# Proteome of wild-type Acinetobacter sp. Tol 5 cells grown in LB medium (1 to 523 of 1047)

Acinetobacter sp. Tol 5 is a toluene-degrading bacterium isolated from activated sludge that sticks strongly to surfaces through AtaA, a very large trimeric autotransporter adhesin displayed as fibers on its outer membrane. Wild-type cells grown in rich LB medium were heated in Tris-EDTA, solubilized with a detergent and digested with trypsin. The peptides were then measured by label-free LC-MS/MS, giving a whole-cell protein profile.

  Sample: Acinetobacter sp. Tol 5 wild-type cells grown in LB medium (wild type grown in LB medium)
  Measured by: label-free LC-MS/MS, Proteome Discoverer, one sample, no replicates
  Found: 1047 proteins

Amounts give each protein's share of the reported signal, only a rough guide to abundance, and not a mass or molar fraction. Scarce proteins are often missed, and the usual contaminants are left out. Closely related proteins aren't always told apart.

gene,accession,description,abundance (%)
omp38,lcl,outer membrane protein Omp38,8.4
ataA,lcl,trimeric autotransporter adhesin,3.1
tufB_2,lcl,translation elongation factor EF-Tu 1,2.7
fusA,lcl,protein chain elongation factor EF-G,1.6
mdh,lcl,malate dehydrogenase,1.6
dnaK,lcl,chaperone Hsp70,1.4
ompW_1,lcl,membrane protein,1.3
ahpC_2,lcl,alkyl hydroperoxide reductase,1.3
groL,lcl,molecular chaperone GroEL,1.2
rpsA,lcl,30S ribosomal subunit protein S1,1.1
rplL,lcl,50S ribosomal subunit protein L7/L12,1.1
acnB,lcl,bifunctional aconitate hydratase 2/2-methylisocitrate dehydratase,1
hupB,lcl,transcriptional regulator HU subunit beta,1
rpoC,lcl,RNA polymerase beta prime subunit,0.89
gltA,lcl,citrate synthase,0.88
tsf,lcl,translation elongation factor EF-Ts,0.88
sucA,lcl,2-oxoglutarate decarboxylase,0.87
sdhA,lcl,succinate dehydrogenase flavoprotein subunit,0.83
glcB,lcl,malate synthase G,0.82
kat,lcl,catalase,0.82
aceE,lcl,pyruvate dehydrogenase,0.79
rpoB,lcl,RNA polymerase beta subunit,0.78
cspC,lcl,cold-shock protein,0.76
icd2,lcl,"isocitrate dehydrogenase, NADP-dependent",0.66
tig,lcl,peptidyl-prolyl cis/trans isomerase,0.66
sucB,lcl,dihydrolipoyltranssuccinase,0.66
rplO,lcl,50S ribosomal subunit protein L15,0.63
ppsA,lcl,phosphoenolpyruvate synthase,0.63
rpsD,lcl,30S ribosomal subunit protein S4,0.62
carB,lcl,carbamoyl-phosphate synthase large subunit,0.61
rplF,lcl,50S ribosomal subunit protein L6,0.6
hutU,lcl,urocanate hydratase,0.6
rplB,lcl,50S ribosomal subunit protein L2,0.6
rplA,lcl,50S ribosomal subunit protein L1,0.57
glnA,lcl,glutamine synthetase,0.57
ygaU,lcl,hypothetical protein,0.56
uspA1,lcl,universal stress protein,0.55
sucC,lcl,succinyl-CoA synthetase beta subunit,0.54
rpoA,lcl,RNA polymerase alpha subunit,0.52
rpsC,lcl,30S ribosomal subunit protein S3,0.51
yiaD,lcl,multicopy suppressor of bamB,0.51
acpP,lcl,acyl carrier protein,0.5
rplN,lcl,50S ribosomal subunit protein L14,0.49
sucD,lcl,succinyl-CoA synthetase alpha subunit,0.49
rplE,lcl,50S ribosomal subunit protein L5,0.49
ydiR,lcl,electron transfer flavoprotein,0.49
rpsI,lcl,30S ribosomal subunit protein S9,0.46
clpB,lcl,chaperone protein ClpB,0.46
sahH,lcl,adenosylhomocysteinase,0.45
rplI,lcl,50S ribosomal subunit protein L9,0.44
rpsB,lcl,30S ribosomal subunit protein S2,0.43
sodB,lcl,Fe-Mn family superoxide dismutase,0.42
etfB,lcl,electron transfer flavoprotein subunit beta,0.42
pnp,lcl,polynucleotide phosphorylase/polyadenylase,0.4
rpsJ,lcl,30S ribosomal subunit protein S10,0.39
groS,lcl,co-chaperonin GroES,0.39
cydA,lcl,cytochrome d terminal oxidase subunit I,0.38
rplX,lcl,50S ribosomal subunit protein L24,0.38
rplS,lcl,50S ribosomal subunit protein L19,0.37
ndk,lcl,multifunctional nucleoside diphosphate kinase and apyrimidinic endonuclease and 3'-phosphodiesterase,0.37
accC_1,lcl,acetyl-CoA carboxylase biotin carboxylase subunit,0.37
ilvC,lcl,ketol-acid reductoisomerase (NADP(+)),0.37
rpsG,lcl,30S ribosomal subunit protein S7,0.36
gap,lcl,glyceraldehyde-3-phosphate dehydrogenase,0.36
puuE,lcl,4-aminobutyrate aminotransferase,0.35
rplW,lcl,50S ribosomal subunit protein L23,0.35
htpG,lcl,heat shock protein Hsp90,0.34
fabB,lcl,3-oxoacyl-,0.34
rplC,lcl,50S ribosomal subunit protein L3,0.34
rplD,lcl,50S ribosomal subunit protein L4,0.34
rpsH,lcl,30S ribosomal subunit protein S8,0.33
ppiB,lcl,peptidyl-prolyl cis-trans isomerase B,0.33
lcl,lcl,hypothetical protein,0.33
eno,lcl,enolase,0.32
acnA_2,lcl,aconitate hydratase 1,0.31
fadB,lcl,multifunctional fatty acid oxidation complex subunit alpha,0.31
glnH_1,lcl,periplasmic glutamine-binding protein,0.31
rplK,lcl,50S ribosomal subunit protein L11,0.3
aldB,lcl,aldehyde dehydrogenase B,0.3
rplV,lcl,50S ribosomal subunit protein L22,0.29
rplQ,lcl,50S ribosomal subunit protein L17,0.29
rplR,lcl,50S ribosomal subunit protein L18,0.29
rpsF,lcl,30S ribosomal subunit protein S6,0.28
accC_2,lcl,acetyl-CoA carboxylase biotin carboxylase subunit,0.28
fadD,lcl,long-chain-fatty-acid--CoA ligase,0.26
tpgA,lcl,,0.26
ihfA,lcl,integration host factor DNA-binding protein alpha subunit,0.25
cyoA,lcl,cytochrome o ubiquinol oxidase subunit II,0.25
rplM,lcl,50S ribosomal subunit protein L13,0.25
rpsP,lcl,30S ribosomal protein S16,0.24
typA,lcl,GTP-binding protein,0.24
hvrA,lcl,DNA-binding protein,0.24
rpsE,lcl,30S ribosomal subunit protein S5,0.24
rstA,lcl,two-component regulatory system response regulator rstA,0.24
rne,lcl,endoribonuclease,0.23
guaB,lcl,IMP dehydrogenase,0.23
pckG,lcl,phosphoenolpyruvate carboxykinase,0.23
nuoG,lcl,NADH-quinone oxidoreductase subunit G,0.23
infB,lcl,translation initiation factor IF-2,0.23
ybdL_2,lcl,methionine aminotransferase,0.23
aptA,lcl,aspartate aminotransferase family protein,0.23
fabG_1,lcl,3-oxoacyl-,0.23
feaB_2,lcl,phenylacetaldehyde dehydrogenase,0.22
asdA,lcl,aminotransferase,0.22
cbh,lcl,choloylglycine hydrolase,0.22
aceF,lcl,pyruvate dehydrogenase,0.22
rpsM,lcl,30S ribosomal subunit protein S13,0.22
acdB,lcl,acyl-CoA dehydrogenase,0.21
nrdA,lcl,ribonucleotide-diphosphate reductase subunit alpha,0.21
ompR,lcl,two-component regulatory system response regulator OmpR,0.21
serA,lcl,D-3-phosphoglycerate dehydrogenase,0.2
frr,lcl,ribosome recycling factor,0.2
uspA,lcl,universal stress protein,0.2
aceA,lcl,isocitrate lyase,0.2
argG,lcl,argininosuccinate synthetase,0.2
rpsK,lcl,30S ribosomal subunit protein S11,0.2
fabI,lcl,enoyl-,0.2
rplP,lcl,50S ribosomal subunit protein L16,0.2
glyA,lcl,serine hydroxymethyltransferase,0.19
qmcA,lcl,protease,0.18
degP,lcl,serine endoprotease,0.18
cysK,lcl,cysteine synthase A,0.18
hpd,lcl,4-hydroxyphenylpyruvate dioxygenase,0.18
maeB,lcl,malate dehydrogenase,0.18
fadL_1,lcl,long-chain fatty acid transporter,0.18
acnA_1,lcl,aconitate hydratase 1,0.17
bamA,lcl,BamABCDE complex OM biogenesis outer membrane pore-forming assembly factor,0.17
rpmA,lcl,50S ribosomal subunit protein L27,0.17
rplU,lcl,50S ribosomal subunit protein L21,0.17
oprD,lcl,membrane protein,0.17
cysM_1,lcl,cysteine synthase B,0.17
aspS,lcl,aspartyl-tRNA synthetase,0.17
acs_3,lcl,acetyl-CoA synthetase,0.17
clpP,lcl,ATP-dependent Clp protease proteolytic subunit,0.16
dapD,lcl,"2,3,4,5-tetrahydropyridine-2-carboxylate N-succinyltransferase",0.16
nuoF,lcl,NADH-quinone oxidoreductase subunit F,0.16
gabD_6,lcl,succinate-semialdehyde dehydrogenase I,0.16
btuE_2,lcl,glutathione peroxidase,0.16
nusA,lcl,transcription elongation factor NusA,0.16
tktB,lcl,transketolase,0.16
minD,lcl,cell division inhibitor MinD,0.16
icd,lcl,isocitrate dehydrogenase,0.15
adk,lcl,adenylate kinase,0.15
fhuA_2,lcl,ferrichrome outer membrane transporter,0.15
gcd_1,lcl,glucose dehydrogenase,0.15
ettA_2,lcl,energy-dependent translational throttle A,0.15
yegP,lcl,hypothetical protein,0.15
acoB,lcl,pyruvate dehydrogenase subunit beta,0.15
ompH,lcl,membrane protein,0.15
btuB_3,lcl,vitamin B12/cobalamin outer membrane transporter,0.15
rpsR,lcl,30S ribosomal subunit protein S18,0.15
lon,lcl,lon protease,0.15
dapA_1,lcl,dihydrodipicolinate synthase,0.15
scpC_2,lcl,propionyl-CoA:succinate CoA transferase,0.15
fumA,lcl,fumarate hydratase,0.15
dmlR_4,lcl,transcriptional activator of dmlA,0.15
pepA,lcl,putative cytosol aminopeptidase,0.14
glnK,lcl,nitrogen regulatory protein P-II 2,0.14
pal,lcl,peptidoglycan-associated outer membrane lipoprotein,0.14
recA,lcl,DNA recombination and repair protein RecA,0.14
accB,lcl,acetyl CoA carboxylase,0.14
rplY,lcl,50S ribosomal protein L25,0.14
acrA_2,lcl,multidrug efflux system,0.14
ppa,lcl,inorganic pyrophosphatase,0.14
alaS,lcl,alanyl-tRNA synthetase,0.14
sdhB,lcl,succinate dehydrogenase iron-sulfur subunit,0.14
pilJ,lcl,methyl-accepting chemotaxis protein,0.14
lemA,lcl,hypothetical protein,0.14
accA,lcl,acetyl-CoA carboxylase carboxytransferase alpha subunit,0.14
accD,lcl,acetyl-CoA carboxylase beta subunit,0.13
lysC,lcl,aspartokinase,0.13
fadA,lcl,3-ketoacyl-CoA thiolase,0.13
hutH,lcl,histidine ammonia-lyase,0.13
yfeX_2,lcl,porphyrinogen oxidase,0.13
yhgF,lcl,transcriptional accessory protein,0.13
yggX,lcl,oxidative damage protective factor for iron-sulfur proteins,0.12
pyrG,lcl,CTP synthetase,0.12
fabD,lcl,malonyl-CoA-,0.12
catA_3,lcl,"catechol 1,2-dioxygenase",0.12
mreB,lcl,cell wall structural complex MreBCD actin-like component MreB,0.12
rpmF,lcl,50S ribosomal subunit protein L32,0.12
hom,lcl,homoserine dehydrogenase,0.12
etfD,lcl,electron transfer flavoprotein-ubiquinone oxidoreductase,0.12
rpmC,lcl,50S ribosomal subunit protein L29,0.12
secB,lcl,protein-export protein SecB,0.12
proS,lcl,prolyl-tRNA synthetase,0.12
wbtC,lcl,aminotransferase,0.12
efp,lcl,polyproline-specific translation elongation factor EF-P,0.12
ftsH,lcl,ATP-dependent zinc-metallo protease,0.12
nuoC,lcl,NADH-quinone oxidoreductase subunit C/D,0.12
grpE,lcl,protein GrpE,0.11
aroF_1,lcl,3-deoxy-D-arabino-heptulosonate-7-phosphate synthase,0.11
galE_2,lcl,UDP-galactose-4-epimerase,0.11
rho,lcl,transcription termination factor Rho,0.11
thrS,lcl,threonyl-tRNA synthetase,0.11
atoB_1,lcl,acetyl-CoA acetyltransferase,0.11
metE,lcl,5-methyltetrahydropteroyltriglutamate--homocysteine methyltransferase,0.11
ihfB,lcl,integration host factor DNA-binding protein beta subunit,0.11
purA,lcl,adenylosuccinate synthetase,0.11
guaA_3,lcl,glutamine aminotransferase,0.11
rplJ,lcl,50S ribosomal subunit protein L10,0.11
ppc,lcl,phosphoenolpyruvate carboxylase,0.11
ttg2D,lcl,toluene tolerance protein,0.11
pepN,lcl,aminopeptidase N,0.11
prpC,lcl,2-methylcitrate synthase,0.11
surA,lcl,peptidyl-prolyl cis-trans isomerase,0.11
purB,lcl,adenylosuccinate lyase,0.11
fadE,lcl,acyl coenzyme A dehydrogenase,0.11
oruR_1,lcl,AraC family transcriptional regulator,0.11
purL,lcl,phosphoribosylformyl-glycineamide synthetase,0.11
valS,lcl,valyl-tRNA synthetase,0.1
dsbA,lcl,periplasmic protein disulfide isomerase I,0.1
infC,lcl,translation initiation factor IF-3,0.1
ubiE,lcl,ubiquinone/menaquinone biosynthesis methyltransferase,0.1
rpsQ,lcl,30S ribosomal subunit protein S17,0.1
ileS,lcl,isoleucyl-tRNA synthetase,0.1
lysS,lcl,lysine tRNA synthetase,0.1
gabT_1,lcl,4-aminobutyrate aminotransferase,0.097
ftsZ,lcl,cell division protein FtsZ,0.097
rluB,lcl,pseudouridine synthase,0.097
pilG,lcl,response regulator,0.095
cyoB,lcl,cytochrome o ubiquinol oxidase subunit I,0.094
maeA,lcl,malate dehydrogenase,0.092
pepO,lcl,peptidase M13,0.092
carA,lcl,carbamoyl phosphate synthetase small subunit,0.091
gpmM,lcl,phosphoglyceromutase,0.09
secA,lcl,preprotein translocase subunit,0.09
trpB_2,lcl,tryptophan synthase beta chain,0.09
purC,lcl,phosphoribosylaminoimidazole-succinocarboxamide synthetase,0.089
rpmB,lcl,50S ribosomal subunit protein L28,0.089
ybgL,lcl,hypothetical protein,0.089
putA,lcl,bifunctional proline dehydrogenase/pyrroline-5-carboxylate dehydrogenase,0.088
serS,lcl,seryl-tRNA synthetase,0.086
rpoD,lcl,RNA polymerase sigma 70 factor RpoD,0.086
ghrB,lcl,glyoxylate/hydroxypyruvate reductase B,0.085
cusC_3,lcl,outer membrane component of copper/silver efflux system,0.085
glnS,lcl,glutamyl-tRNA synthetase,0.085
gltB,lcl,glutamate synthase large subunit,0.085
gatB,lcl,aspartyl/glutamyl-tRNA(Asn/Gln) amidotransferase subunit B,0.085
dadA_3,lcl,D-amino acid dehydrogenase,0.084
acoA,lcl,ABC transporter substrate-binding protein,0.083
gyrB,lcl,DNA gyrase GyrB,0.083
ansB,lcl,periplasmic L-asparaginase 2,0.082
hisA,lcl,N-(5'-phospho-L-ribosyl-formimino)-5-amino-1-(5'-phosphoribosyl)-4-imidazolecarboxamide isomerase,0.082
proA,lcl,gamma-glutamyl-phosphate reductase,0.082
pheT,lcl,phenylalanine tRNA synthetase beta subunit,0.082
tyrB,lcl,tyrosine aminotransferase,0.081
aroA,lcl,3-phosphoshikimate 1-carboxyvinyltransferase,0.08
tyrS,lcl,tyrosyl-tRNA synthetase,0.08
ribE,lcl,riboflavin synthase beta chain,0.08
fbp_1,lcl,"fructose-1,6-bisphosphatase I",0.079
rpmD,lcl,50S ribosomal subunit protein L30,0.079
metQ_1,lcl,DL-methionine transporter subunit,0.079
yjgR,lcl,hypothetical protein,0.079
clpA,lcl,ATP-binding component of serine protease,0.079
fiu,lcl,catecholate siderophore receptor,0.078
metC,lcl,cystathionine beta-lyase,0.077
acdA_3,lcl,acyl-CoA dehydrogenase,0.076
glcG,lcl,hypothetical protein,0.076
talB,lcl,transaldolase B,0.076
rlmN,lcl,50S rRNA methyltransferase,0.075
clpX,lcl,ATP-dependent protease ATP-binding subunit ClpX,0.075
ppiD,lcl,peptidylprolyl isomerase,0.072
gdhA_1,lcl,glutamate dehydrogenase,0.072
mecR,lcl,NADPH:quinone oxidoreductase,0.072
frmA_1,lcl,S-(hydroxymethyl)glutathione dehydrogenase,0.072
bcp,lcl,peroxiredoxin,0.071
cysN,lcl,sulfate adenylyltransferase subunit 1,0.071
ilvD,lcl,dihydroxy-acid dehydratase,0.071
gltL,lcl,ATP-binding protein of glutamate/aspartate transport system,0.071
yciK,lcl,EmrKY-TolC system oxoacyl-(acyl carrier protein) reductase,0.07
prs_1,lcl,phosphoribosylpyrophosphate synthase,0.07
rffH,lcl,glucose-1-phosphate thymidylyltransferase,0.069
argS,lcl,arginyl-tRNA synthetase,0.068
cynT,lcl,carbonic anhydrase,0.068
glyS,lcl,glycine tRNA synthetase beta subunit,0.068
iscS,lcl,cysteine desulfurase,0.067
yqiK,lcl,PHB family membrane protein,0.067
feaB_3,lcl,phenylacetaldehyde dehydrogenase,0.067
cydB_1,lcl,cytochrome d terminal oxidase subunit II,0.067
pilQ,lcl,pilus assembly protein PilQ,0.066
ddlB,lcl,D-alanine:D-alanine ligase,0.065
mqo,lcl,malate dehydrogenase,0.065
estA,lcl,carboxylesterase,0.064
metF,lcl,"5,10-methylenetetrahydrofolate reductase",0.064
metK,lcl,S-adenosylmethionine synthetase,0.064
trxA,lcl,thioredoxin 1,0.064
frmA_2,lcl,S-(hydroxymethyl)glutathione dehydrogenase,0.064
hmgB,lcl,fumarylacetoacetase,0.064
gyrA,lcl,DNA gyrase GyrA,0.063
ybeZ,lcl,nucleoside triphosphate hydrolase,0.063
fur,lcl,ferric iron uptake regulon transcriptional repressor,0.063
pta,lcl,phosphate acetyltransferase,0.063
suhB,lcl,inositol monophosphatase,0.062
crp,lcl,cAMP-activated global transcription factor,0.062
sthA,lcl,pyridine nucleotide transhydrogenase,0.061
nuoB,lcl,NADH-quinone oxidoreductase subunit B,0.06
ffh,lcl,signal recognition particle protein,0.06
dksA,lcl,transcriptional regulator,0.06
galU,lcl,glucose-1-phosphate uridylyltransferase,0.059
trpA,lcl,tryptophan synthase alpha chain,0.059
rraA,lcl,ribonuclease E inhibitor protein,0.058
chpA,lcl,hybrid sensor histidine kinase/response regulator,0.058
leuS,lcl,leucyl-tRNA synthetase,0.057
argH,lcl,argininosuccinate lyase,0.057
purM,lcl,phosphoribosylaminoimidazole synthetase,0.057
ire-1,lcl,outer membrane protein assembly factor BamB,0.057
sbp_1,lcl,sulfate transporter subunit,0.056
glmS,lcl,L-glutamine:D-fructose-6-phosphate aminotransferase,0.055
btuE_1,lcl,glutathione peroxidase,0.055
glpE,lcl,thiosulfate sulfurtransferase,0.054
ybgK,lcl,allophanate hydrolase,0.054
polA,lcl,DNA polymerase I,0.054
rplT,lcl,50S ribosomal subunit protein L20,0.054
ahpF,lcl,alkyl hydroperoxide reductase,0.054
pheA,lcl,chorismate mutase and prephenate dehydratase,0.054
dadX,lcl,alanine racemase,0.053
ydiO_5,lcl,acyl-CoA dehydrogenase,0.053
rfbB_2,lcl,"dTDP-glucose 4,6-dehydratase",0.053
nusG,lcl,transcription termination factor NusG,0.052
purH,lcl,IMP cyclohydrolase and phosphoribosylaminoimidazolecarboxamide formyltransferase,0.052
ilvE,lcl,branched-chain amino acid aminotransferase,0.052
pyrH,lcl,uridylate kinase,0.051
fkpA,lcl,FKBP-type peptidyl-prolyl cis-trans isomerase,0.051
purD,lcl,phosphoribosylglycinamide synthetase phosphoribosylamine-glycine ligase,0.051
pilH,lcl,response regulator,0.051
bdhA,lcl,D-beta-hydroxybutyrate dehydrogenase,0.051
betB_1,lcl,betaine aldehyde dehydrogenase,0.051
grxD,lcl,glutaredoxin-4,0.05
pilM,lcl,pilus assembly protein PilM,0.049
murC,lcl,UDP-N-acetylmuramate:L-alanine ligase,0.049
rpoX,lcl,ribosomal subunit interface protein,0.049
folD,lcl,"5,10-methylene-tetrahydrofolate dehydrogenase",0.048
ynbC,lcl,esterase,0.048
pgk,lcl,phosphoglycerate kinase,0.048
tolB,lcl,translocation protein TolB,0.048
rr07,lcl,AraC family transcriptional regulator,0.048
era,lcl,GTP-binding protein Era,0.048
hisS,lcl,histidyl tRNA synthetase,0.047
iutA,lcl,ferric siderophore receptor,0.047
brxC_1,lcl,BREX system P-loop protein BrxC,0.047
actP,lcl,acetate transporter,0.047
rnr,lcl,exoribonuclease R,0.047
hpaE,lcl,5-carboxy-2-hydroxymuconate semialdehyde dehydrogenase,0.047
hutI,lcl,Imidazolonepropionase,0.047
zapE,lcl,cell division protein ZapE,0.046
trxB_1,lcl,thioredoxin reductase,0.046
dsbC_1,lcl,thiol:disulfide interchange protein DsbC,0.046
acoC,lcl,dihydrolipoamide acetyltransferase component of pyruvate dehydrogenase complex,0.045
ahr,lcl,alcohol dehydrogenase,0.045
nadE2,lcl,NAD+ synthase,0.045
dapB_1,lcl,dihydrodipicolinate reductase,0.045
secD,lcl,protein-export membrane protein SecD,0.045
rapA,lcl,RNA polymerase remodeling/recycling factor ATPase,0.044
rpsS,lcl,30S ribosomal subunit protein S19,0.044
acrB_6,lcl,multidrug efflux system protein,0.044
oxyR_1,lcl,oxidative and nitrosative stress transcriptional regulator,0.044
comL,lcl,outer membrane protein assembly factor BamD,0.044
narL,lcl,two-component regulatory system response regulator NarL,0.044
prlC_2,lcl,oligopeptidase A,0.043
ddc,lcl,"L-2,4-diaminobutyrate decarboxylase",0.043
dnaN,lcl,DNA polymerase III beta subunit DnaN,0.043
serC,lcl,3-phosphoserine/phosphohydroxythreonine aminotransferase,0.043
proC,lcl,pyrroline-5-carboxylate reductase,0.043
wzc,lcl,colanic acid production tyrosine-protein kinase,0.042
pyrB,lcl,aspartate carbamoyltransferase,0.042
cutF,lcl,lipoprotein involved with copper homeostasis and adhesion,0.042
prpB,lcl,2-methylisocitrate lyase,0.042
greA,lcl,transcript cleavage factor,0.041
fhuA_1,lcl,TonB-dependent receptor,0.041
yceI,lcl,polyisoprenoid-binding protein,0.041
lldD_1,lcl,alpha-hydroxy-acid oxidizing enzyme,0.041
kdsA,lcl,3-deoxy-D-manno-octulosonate 8-phosphate synthase,0.041
yebC,lcl,hypothetical protein,0.041
blc_1,lcl,outer membrane lipoprotein Blc,0.041
minE,lcl,cell division topological specificity factor,0.04
topA,lcl,DNA topoisomerase I,0.04
ribB_1,lcl,"3,4-dihydroxy-2-butanone-4-phosphate synthase",0.04
astC,lcl,succinylornithine transaminase,0.04
rpsT,lcl,30S ribosomal subunit protein S20,0.039
nuoA,lcl,NADH-quinone oxidoreductase subunit,0.039
purF,lcl,amidophosphoribosyltransferase,0.038
mscL,lcl,mechanosensitive channel protein,0.038
yhbO_3,lcl,general stress protein,0.038
pheS,lcl,phenylalanine tRNA synthetase alpha subunit,0.038
ychF,lcl,catalase inhibitor protein,0.038
metG,lcl,methionyl-tRNA synthetase,0.037
gst_2,lcl,glutathione S-transferase,0.037
gltD,lcl,glutamate synthase small subunit,0.037
ilvI,lcl,acetolactate synthase 3 large subunit,0.037
pyrX,lcl,aspartate carbamoyltransferase,0.036
nrdB,lcl,ribonucleoside-diphosphate reductase subunit beta,0.036
cbpA,lcl,DNA-binding protein,0.036
hemB,lcl,5-aminolevulinate dehydratase,0.035
fabH,lcl,beta-ketoacyl-ACP synthase III,0.035
ygeR,lcl,hypothetical protein,0.035
trpS,lcl,tryptophanyl-tRNA synthetase,0.035
purT,lcl,phosphoribosylglycinamide formyltransferase 2,0.034
gabD_4,lcl,succinate-semialdehyde dehydrogenase I,0.034
ttg2C,lcl,mammalian cell entry protein,0.034
panC,lcl,pantothenate synthetase,0.033
speB,lcl,agmatinase,0.033
hslO,lcl,heat shock protein Hsp33,0.033
impL,lcl,type VI secretion system protein ImpL,0.033
panB,lcl,3-methyl-2-oxobutanoate hydroxymethyltransferase,0.033
norW,lcl,NADH:flavorubredoxin oxidoreductase,0.033
grxC,lcl,glutaredoxin 3,0.033
murA,lcl,UDP-N-acetylglucosamine 1-carboxyvinyltransferase,0.033
leuA,lcl,2-isopropylmalate synthase,0.032
yjaB,lcl,acetyltransferase,0.032
ptsP,lcl,phosphotransferase system enzyme I PtsP,0.032
yidC,lcl,membrane protein insertase,0.032
rpsO,lcl,30S ribosomal subunit protein S15,0.032
yggR_1,lcl,twitching motility protein PilT,0.032
nuoI,lcl,NADH-quinone oxidoreductase subunit I,0.032
asd,lcl,aspartate-semialdehyde dehydrogenase,0.032
ilvA,lcl,l-threonine dehydratase,0.032
nuoE,lcl,NADH-quinone oxidoreductase subunit E,0.031
dkgB,lcl,"2,5-diketo-D-gluconate reductase B",0.031
ppk_1,lcl,polyphosphate kinase,0.03
blh,lcl,oxidoreductase,0.03
ydjA,lcl,oxidoreductase,0.03
cysI,lcl,sulfite reductase,0.03
rutR,lcl,TetR family transcriptional regulator,0.03
yajC,lcl,preprotein translocase subunit YajC,0.03
pcaU_1,lcl,IclR family transcriptional regulator,0.03
hibch,lcl,enol-CoA hydratase,0.03
glyQ,lcl,glycine tRNA synthetase alpha subunit,0.03
gatA_1,lcl,glutamyl-tRNA(Gln) amidotransferase subunit A,0.03
fadI,lcl,beta-ketoacyl-CoA thiolase,0.03
gshB,lcl,glutathione synthetase,0.029
pcoA,lcl,copper resistant protein PcoA,0.029
ucpA_3,lcl,furfural resistance protein,0.029
def_2,lcl,peptide deformylase,0.029
rpoZ,lcl,RNA polymerase omega subunit,0.029
fadJ,lcl,fatty acid oxidation complex subunit alpha,0.028
fbp_2,lcl,peptidyl-prolyl cis-trans isomerase,0.028
thiG,lcl,thiamine biosynthesis ThiGH complex subunit,0.028
katE,lcl,catalase HPII,0.028
parA_2,lcl,sporulation initiation inhibitor Soj,0.027
cpsG_2,lcl,phosphomannomutase,0.027
gdhA_2,lcl,glutamate dehydrogenase,0.027
gspE_1,lcl,general secretion pathway protein GspE,0.027
lepA,lcl,back-translocating elongation factor EF4,0.027
atoD_4,lcl,acetoacetyl-CoA transferase beta subunit,0.027
lolA,lcl,outer-membrane lipoprotein carrier protein,0.026
fadH_2,lcl,"2,4-dienoyl-CoA reductase",0.026
argB,lcl,acetylglutamate kinase,0.026
vacJ,lcl,VacJ family lipoprotein,0.026
pdxH,lcl,pyridoxine 5'-phosphate oxidase,0.026
csrA,lcl,carbon storage regulator,0.026
thrH,lcl,phosphoserine phosphatase,0.026
infA,lcl,translation initiation factor IF-1,0.026
glmU,lcl,bifunctional N-acetylglucosamine-1-phosphate uridyltransferase/glucosamine-1-phosphate,0.025
ybeX,lcl,ion transport,0.025
hemE,lcl,uroporphyrinogen decarboxylase,0.025
gabD_1,lcl,succinate-semialdehyde dehydrogenase I,0.025
cysD,lcl,sulfate adenylyltransferase subunit 2,0.025
lpxA,lcl,UDP-N-acetylglucosamine acetyltransferase,0.025
yhbO_1,lcl,general stress protein,0.025
prlC_1,lcl,oligopeptidase A,0.024
degS,lcl,serine endoprotease,0.024
glmM,lcl,phosphoglucosamine mutase,0.024
tdcD,lcl,propionate kinase/acetate kinase C,0.024
pyrE,lcl,orotate phosphoribosyltransferase,0.024
sohB,lcl,peptidase,0.024
hemL,lcl,glutamate-1-semialdehyde aminotransferase,0.024
pilN,lcl,pilus assembly protein PilN,0.024
upp,lcl,uracil phosphoribosyltransferase,0.024
merA,lcl,mercuric reductase MerA,0.023
spoOJ,lcl,chromosome partitioning protein,0.023
yedQ_2,lcl,GGDEF domain-containing protein,0.023
gspG,lcl,general secretion pathway protein GspG,0.023
msrB,lcl,methionine sulfoxide reductase B,0.023
lptD,lcl,LPS assembly OM complex LptDE beta-barrel component,0.023
tsx_1,lcl,ion channel protein Tsx,0.023
htpX,lcl,endopeptidase,0.023
trpB_1,lcl,tryptophan synthase beta chain,0.023
der,lcl,ribosome-associated GTPase,0.023
preP2,lcl,peptidase M16,0.022
ppsR,lcl,PEP synthetase regulatory protein,0.022
ygjH,lcl,methionyl-tRNA synthetase,0.022
hisC,lcl,histidinol-phosphate aminotransferase,0.022
hchA,lcl,heat shock protein Hsp31,0.022
mpl,lcl,UDP-N-acetylmuramate:L-alanyl-gamma-D-glutamyl-meso-diaminopimelate ligase,0.022
argJ,lcl,arginine biosynthesis bifunctional protein ArgJ,0.021
alaA_2,lcl,glutamate-pyruvate aminotransferase,0.021
atoC,lcl,acetoacetate metabolism regulatory protein AtoC,0.021
argI,lcl,ornithine carbamoyltransferase 1,0.021
plsB_2,lcl,glycerol-3-phosphate O-acyltransferase,0.021
yiaA,lcl,inner membrane protein,0.021
prfC,lcl,peptide chain release factor RF-3,0.021
bamE,lcl,outer membrane protein assembly factor BamE,0.02
parC,lcl,DNA topoisomerase IV subunit A,0.02
ilvH,lcl,acetolactate synthase 3 small subunit,0.02
pilP,lcl,pilus assembly protein PilP,0.02
betA_1,lcl,choline dehydrogenase,0.02
ispG,lcl,1-hydroxy-2-methyl-2-(E)-butenyl 4-diphosphate synthase,0.02
yhbY,lcl,RNA binding protein associated with pre-50S ribosomal subunits,0.02
obgE,lcl,GTPase involved in cell partitioning and DNA repair,0.02
paaG_3,lcl,"1,2-epoxyphenylacetyl-CoA isomerase",0.02
ybeQ,lcl,hypothetical protein,0.02
fpr_1,lcl,ferredoxin-NADP reductase,0.02
nhaA,lcl,peptidase S49,0.02
parA_1,lcl,chromosome partitioning protein ParA,0.019
dsbC_2,lcl,thiol:disulfide interchange protein DsbC,0.019
oprB_1,lcl,porin,0.019
yddE,lcl,H repeat-associated protein,0.019
mutS,lcl,methyl-directed mismatch repair protein MutS,0.019
yiaY_3,lcl,L-threonine dehydrogenase,0.019
hscA,lcl,chaperone protein HscA,0.019
prc,lcl,carboxy-terminal protease for penicillin-binding protein 3,0.019
gatC,lcl,aspartyl/glutamyl-tRNA(Asn/Gln) amidotransferase subunit C,0.019
ftsY,lcl,signal recognition particle receptor FtsY,0.019
metB,lcl,cystathionine gamma-synthase,0.019
yoaF,lcl,outer membrane lipoprotein,0.019
cobT,lcl,nicotinate-nucleotide--dimethylbenzimidazole phosphoribosyltransferase,0.018
dsb,lcl,dithiol-disulfide isomerase,0.018
ppx,lcl,exopolyphosphatase,0.018
lptA,lcl,lipopolysaccharide export system protein LptA,0.018
dnaJ,lcl,chaperone Hsp40,0.018
psd,lcl,phosphatidylserine decarboxylase,0.018
mltD,lcl,lytic transglycosylase,0.018

The OmpA-family outer membrane protein Omp38 leads the list, and the adhesin AtaA ranks second, consistent with its heavy display on the cell surface. Close behind are translation factors (EF-Tu, EF-G, EF-Ts), chaperones (DnaK, GroEL) and many ribosomal proteins. Enzymes of the TCA cycle and glyoxylate shunt (citrate synthase, aconitase, 2-oxoglutarate decarboxylase, malate synthase G) are also prominent.